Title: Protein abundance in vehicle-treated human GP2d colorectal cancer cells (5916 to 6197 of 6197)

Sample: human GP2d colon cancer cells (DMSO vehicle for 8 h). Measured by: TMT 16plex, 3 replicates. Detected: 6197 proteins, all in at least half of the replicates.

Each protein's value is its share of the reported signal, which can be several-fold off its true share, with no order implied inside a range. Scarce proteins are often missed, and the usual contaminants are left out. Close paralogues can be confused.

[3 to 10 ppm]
APOBEC1 complementation factor (A1CF); Protein ABHD13 (ABHD13); Peroxisomal acyl-coenzyme A oxidase 3 (ACOX3); Alpha-actinin-3 (ACTN3); Arf-GAP with GTPase, ANK repeat and PH domain-containing protein 1 (AGAP1); Cytosolic carboxypeptidase 1 (AGTPBP1); LIM domain-containing protein ajuba (AJUBA); Dolichyl pyrophosphate Man9GlcNAc2 alpha-1,3-glucosyltransferase (ALG6).
Ankyrin repeat domain-containing protein 39 (ANKRD39); Rho guanine nucleotide exchange factor 10 (ARHGEF10); ADP-ribosylation factor-like protein 6-interacting protein 6 (ARL6IP6); Arylsulfatase B (ARSB); Alpha-tubulin N-acetyltransferase 1 (ATAT1); Autophagy-related protein 13 (ATG13); N-acetyllactosaminide beta-1,3-N-acetylglucosaminyltransferase 2 (B3GNT2); Beta-1,4-glucuronyltransferase 1 (B4GAT1).
Bridge-like lipid transfer protein family member 3A (BLTP3A); Breast cancer metastasis-suppressor 1 (BRMS1); B box and SPRY domain-containing protein (BSPRY); UPF0462 protein C4orf33 (C4orf33); Calcium-dependent secretion activator 2 (CADPS2); Calcyphosin (CAPS); Coiled-coil domain-containing protein 138 (CCDC138); Coiled-coil domain-containing protein 174 (CCDC174).
Protein Daple (CCDC88C); Histone H3-like centromeric protein A (CENPA); Centromere-associated protein E (CENPE); Choline/ethanolaminephosphotransferase 1 (CEPT1); Coiled-coil-helix-coiled-coil-helix domain-containing protein 10, mitochondrial (CHCHD10); Chromodomain-helicase-DNA-binding protein 5 (CHD5); Chromodomain-helicase-DNA-binding protein 9 (CHD9); Choline kinase alpha (CHKA).
Rab proteins geranylgeranyltransferase component A 2 (CHML); Cytosolic iron-sulfur assembly component 3 (CIAO3); Cyclin-dependent kinases regulatory subunit 2 (CKS2); CCR4-NOT transcription complex subunit 6 (CNOT6); COMM domain-containing protein 5 (COMMD5); Complexin-1 (CPLX1); Death domain-containing protein CRADD (CRADD); GATOR1 complex protein DEPDC5 (DEPDC5).
Deoxynucleotidyltransferase terminal-interacting protein 1 (DNTTIP1); Protein downstream neighbor of Son (DONSON); E2F-associated phosphoprotein (EAPP); Receptor-binding cancer antigen expressed on SiSo cells (EBAG9); Fatty acyl-CoA reductase 2 (FAR2); F-box only protein 44 (FBXO44); Fibroblast growth factor receptor 4 (FGFR4); Filamin-C (FLNC).
Fibronectin (FN1); Folylpolyglutamate synthase, mitochondrial (FPGS); Glycerophosphodiester phosphodiesterase 1 (GDE1); Gem-associated protein 8 (GEMIN8); Gamma-glutamylaminecyclotransferase (GGACT); Glucocorticoid modulatory element-binding protein 2 (GMEB2); Golgi SNAP receptor complex member 2 (GOSR2); GPI-anchor transamidase component GPAA1 (GPAA1).
Integral membrane protein GPR180 (GPR180); G-protein coupled receptor family C group 5 member C (GPRC5C); G protein-regulated inducer of neurite outgrowth 1 (GPRIN1); Genetic suppressor element 1 (GSE1); Glutathione S-transferase C-terminal domain-containing protein (GSTCD); Transcription factor IIIA (GTF3A); G2 and S phase-expressed protein 1 (GTSE1); Iron-sulfur cluster co-chaperone protein HscB (HSCB).
Hyccin 2 (HYCC2); Chromatin-remodeling ATPase INO80 (INO80); Inositol polyphosphate-4-phosphatase type I A (INPP4A); Integral membrane protein 2A (ITM2A); Inositol 1,4,5-trisphosphate receptor-interacting protein (ITPRIP); Intermediate conductance calcium-activated potassium channel protein 4 (KCNN4); BTB/POZ domain-containing protein KCTD14 (KCTD14); BTB/POZ domain-containing protein KCTD15 (KCTD15/CUL7).
BTB/POZ domain-containing protein KCTD9 (KCTD9); Keratinocyte differentiation factor 1 (KDF1); Kelch-like protein 18 (KLHL18); Kallikrein-6 (KLK6); Keratin, type II cytoskeletal 7 (KRT7); EKC/KEOPS complex subunit LAGE3 (LAGE3); DNA ligase 4 (LIG4); Ly6/PLAUR domain-containing protein 3 (LYPD3).
LYR motif-containing protein 1 (LYRM1); MAD2L1-binding protein (MAD2L1BP); Membrane-associated guanylate kinase, WW and PDZ domain-containing protein 1 (MAGI1); Mitogen-activated protein kinase kinase kinase kinase 5 (MAP4K5); Microspherule protein 1 (MCRS1); Mediator of RNA polymerase II transcription subunit 22 (MED22); MAX gene-associated protein (MGA); Alpha-1,3-mannosyl-glycoprotein 4-beta-N-acetylglucosaminyltransferase B (MGAT4B).
Uncharacterized protein MISP3 (MISP3); E3 ubiquitin-protein ligase MSL2 (MSL2); Mitochondrial ribosome-associated GTPase 1 (MTG1); Myb-related protein B (MYBL2); MYCBP-associated protein (MYCBPAP); Unconventional myosin-IXa (MYO9A); NF-kappa-B inhibitor-interacting Ras-like protein 2 (NKIRAS2); COUP transcription factor 2 (NR2F2/NR2F1).
Kinetochore-associated protein NSL1 homolog (NSL1); Uridine diphosphate glucose pyrophosphatase NUDT14 (NUDT14); Nucleoside diphosphate-linked moiety X motif 6 (NUDT6); Inactive ubiquitin thioesterase OTULINL (OTULINL); P2X purinoceptor 4 (P2RX4); Presenilin-associated rhomboid-like protein, mitochondrial (PARL); Peroxisomal membrane protein PEX13 (PEX13); Phosphatidylinositol 4-kinase alpha (PI4KA).
Piezo-type mechanosensitive ion channel component 1 (PIEZO1); Pleckstrin homology domain-containing family M member 2 (PLEKHM2); DNA-directed RNA polymerases I, II, and III subunit RPABC2 (POLR2F); Liprin-alpha-3 (PPFIA3); cAMP-dependent protein kinase catalytic subunit gamma (PRKACG); Protein kinase C zeta type (PRKCZ); Protein PRR14L (PRR14L); Glutaminyl-peptide cyclotransferase-like protein (QPCTL).
Ras-related protein Rab-17 (RAB17); Ras-related protein Rab-3A (RAB3A); Ras GTPase-activating protein nGAP (RASAL2/SYNGAP1); Ribosomal biogenesis factor (RBIS); Receptor expression-enhancing protein 3 (REEP3); MHC class II regulatory factor RFX1 (RFX1); Regulator of G-protein signaling 10 (RGS10); Zinc finger protein Rlf (RLF).
Specifically androgen-regulated gene protein (SARG); Epithelial sodium channel subunit alpha (SCNN1A); Serine dehydratase-like (SDSL); Septin-10 (SEPTIN10); Small EDRK-rich factor 1 (SERF1A); Serpin B9 (SERPINB9); Small G protein signaling modulator 3 (SGSM3); SH3 domain-binding protein 5-like (SH3BP5L).
Sharpin (SHARPIN); NAD-dependent protein deacylase sirtuin-6 (SIRT6); Zinc transporter 6 (SLC30A6); UDP-N-acetylglucosamine transporter (SLC35A3); Sugar transporter SWEET1 (SLC50A1); Small integral membrane protein 20 (SMIM20); Synaptosomal-associated protein 47 (SNAP47); Sorting nexin-33 (SNX33).
SLIT-ROBO Rho GTPase-activating protein 1 (SRGAP1/SRGAP2B/SRGAP2C/…); Serine/threonine-protein kinase 32C (STK32C); Transcriptional adapter 2-beta (TADA2B); Tafazzin (TAFAZZIN); Threonine--tRNA ligase 2, cytoplasmic (TARS3); Telomerase protein component 1 (TEP1); Transforming growth factor-beta receptor-associated protein 1 (TGFBRAP1); THAP domain-containing protein 11 (THAP11).
U6 snRNA (guanine-N(2))-methyltransferase THUMPD2 (THUMPD2); Calcium load-activated calcium channel (TMCO1); Transmembrane protein 131-like (TMEM131L); Transmembrane protein 179B (TMEM179B); Transmembrane protein 230 (TMEM230); Transmembrane protein 51 (TMEM51); Transmembrane protein 62 (TMEM62); Tumor necrosis factor receptor superfamily member 10A (TNFRSF10A).
Tumor necrosis factor receptor superfamily member 10B (TNFRSF10B); Zinc finger protein RFP (TRIM27); tRNA 2'-phosphotransferase 1 (TRPT1); TSC22 domain family protein 4 (TSC22D4/TSC22D3/TSC22D1/…); tRNA wybutosine-synthesizing protein 5 (TYW5); Ubiquitin domain-containing protein 2 (UBTD2); UBX domain-containing protein 2B (UBXN2B); Ubiquinol-cytochrome-c reductase complex assembly factor 3 (UQCC3).
Ubiquitin-related modifier 1 (URM1); Upstream stimulatory factor 1 (USF1/USF2); Ubiquitin carboxyl-terminal hydrolase 30 (USP30); Ubiquitin carboxyl-terminal hydrolase 32 (USP32); Vacuolar protein sorting-associated protein 37C (VPS37C); WD repeat-containing protein 20 (WDR20); Telomerase Cajal body protein 1 (WRAP53); Endoribonuclease YbeY (YBEY).
Y-box-binding protein 2 (YBX2); YEATS domain-containing protein 2 (YEATS2); Protein archease (ZBTB8OS); Zinc finger C2HC domain-containing protein 1A (ZC2HC1A); Zinc finger protein 316 (ZNF316); Zinc finger protein 48 (ZNF48/ZNF615/KLF12/…).

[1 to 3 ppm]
Acyl-CoA dehydrogenase family member 11 (ACAD11); Probable RNA/DNA demethylase ALKBH6 (ALKBH6); Nuclear protein AMMECR1 (AMMECR1/AMMECR1L); Ankyrin repeat domain-containing protein 13A (ANKRD13A); Rho GTPase-activating protein 26 (ARHGAP26); ADP-ribosylation factor-like protein 5B (ARL5B/ARL5A); Ankyrin repeat and SOCS box protein 6 (ASB6); Achaete-scute homolog 2 (ASCL2); Phospholipid-transporting ATPase IA (ATP8A1); Ataxin-3 (ATXN3); BRCA1-associated RING domain protein 1 (BARD1); Complement C1q tumor necrosis factor-related protein 3 (C1QTNF3); Cadherin-related family member 1 (CDHR1); Cadherin EGF LAG seven-pass G-type receptor 2 (CELSR2); Chondroitin sulfate synthase 2 (CHPF); Cip1-interacting zinc finger protein (CIZ1); Carbamoyl-phosphate synthase [ammonia], mitochondrial (CPS1); Ketimine reductase mu-crystallin (CRYM); CST complex subunit CTC1 (CTC1).
Alpha-catulin (CTNNAL1); Cytochrome P450 2W1 (CYP2W1); Death-associated protein kinase 3 (DAPK3); Dysbindin domain-containing protein 1 (DBNDD1); Dehydrogenase/reductase SDR family member 13 (DHRS13); Eukaryotic translation initiation factor 2-alpha kinase 3 (EIF2AK3); Cytosolic endo-beta-N-acetylglucosaminidase (ENGASE); Ectonucleotide pyrophosphatase/phosphodiesterase family member 1 (ENPP1); Ectonucleoside triphosphate diphosphohydrolase 2 (ENTPD2); DNA repair endonuclease XPF (ERCC4); Exostosin-1 (EXT1); Exostosin-like 3 (EXTL3); Protein FAM118A (FAM118A); L-fucose kinase (FCSK); Bis(5'-adenosyl)-triphosphatase (FHIT); FERM domain-containing protein 4A (FRMD4A); FERM domain-containing protein 8 (FRMD8/FRMD8P1); Protein Hook homolog 3 (HOOK3); Hydroxylysine kinase (HYKK).
Junction-mediating and -regulatory protein (JMY); Histone-lysine N-methyltransferase 2C (KMT2C); Leucine-rich repeat-containing protein 75A (LRRC75A); Melanoma-associated antigen 11 (MAGEA11/MAGEB18/MAGEB3/…); Mitogen-activated protein kinase kinase kinase 11 (MAP3K11); Mitogen-activated protein kinase kinase kinase kinase 4 (MAP4K4); E3 ubiquitin-protein ligase MARCHF6 (MARCHF6); NADP-dependent malic enzyme, mitochondrial (ME3); Mpv17-like protein (MPV17L); NADH-ubiquinone oxidoreductase chain 4 (MT-ND4); Myogenesis-regulating glycosidase (MYORG); N-alpha-acetyltransferase 38, NatC auxiliary subunit (NAA38); N-acetylglucosamine-1-phosphodiester alpha-N-acetylglucosaminidase (NAGPA); Protein Mis18-beta (OIP5); Polyadenylate-binding protein-interacting protein 2B (PAIP2B); PAS domain-containing serine/threonine-protein kinase (PASK); PHD finger protein 23 (PHF23); Pleckstrin homology domain-containing family O member 2 (PLEKHO2); Pancreatic progenitor cell differentiation and proliferation factor (PPDPF).
Protein prenyltransferase alpha subunit repeat-containing protein 1 (PTAR1); Protein-tyrosine kinase 6 (PTK6); Tyrosine-protein phosphatase non-receptor type 9 (PTPN9); Peroxisomal membrane protein 4 (PXMP4); CAAX prenyl protease 2 (RCE1); Reticulophagy regulator 3 (RETREG3); Ras-related protein R-Ras (RRAS); Signal-induced proliferation-associated 1-like protein 1 (SIPA1L1); NAD-dependent protein deacetylase sirtuin-7 (SIRT7); Solute carrier family 25 member 44 (SLC25A44); Solute carrier family 2, facilitated glucose transporter member 8 (SLC2A8); StAR-related lipid transfer protein 3 (STARD3); SUN domain-containing ossification factor (SUCO); Transcription initiation factor TFIID subunit 2 (TAF2); Threonine aspartase 1 (TASP1); TBC1 domain family member 10A (TBC1D10A); TBC1 domain family member 20 (TBC1D20); TRPM8 channel-associated factor 1 (TCAF1); Tumor necrosis factor ligand superfamily member 9 (TNFSF9).
Mitochondrial import receptor subunit TOM40B (TOMM40L); Mitochondrial import receptor subunit TOM5 homolog (TOMM5); Tumor protein p53-inducible protein 11 (TP53I11); Trophoblast glycoprotein (TPBG); E3 ubiquitin ligase TRAF3IP2 (TRAF3IP2); TRAF-type zinc finger domain-containing protein 1 (TRAFD1); U5 small nuclear ribonucleoprotein TSSC4 (TSSC4); Tetratricopeptide repeat protein 5 (TTC5); Gamma-tubulin complex component 6 (TUBGCP6); Tubby-related protein 3 (TULP3); Tumor suppressor candidate 2 (TUSC2); Ubiquitin-conjugating enzyme E2 E3 (UBE2E3/UBE2E1/UBE2E2); Ubiquitin carboxyl-terminal hydrolase 1 (USP1); V-set and immunoglobulin domain-containing protein 10 (VSIG10); WD repeat-containing protein 81 (WDR81); Protein YIPF5 (YIPF5); Zinc finger CCHC domain-containing protein 7 (ZCCHC7); Zinc finger CCHC-type and RNA-binding motif-containing protein 1 (ZCRB1); Zinc finger protein 346 (ZNF346).
Zinc finger protein 629 (ZNF629).

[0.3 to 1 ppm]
Angiopoietin-related protein 3 (ANGPTL3); Dual specificity protein kinase CLK3 (CLK3); Very long chain fatty acid elongase 6 (ELOVL6); Protein Jade-3 (JADE3); Kinesin-like protein KIF13A (KIF13A); Myomegalin (PDE4DIP); Phosphatidylinositol N-acetylglucosaminyltransferase subunit Q (PIGQ); Cell cycle checkpoint control protein RAD9A (RAD9A); U11/U12 small nuclear ribonucleoprotein 35 kDa protein (SNRNP35); Three-prime repair exonuclease 1 (TREX1); Tsukushi (TSKU); Thioredoxin-like protein 4B (TXNL4B).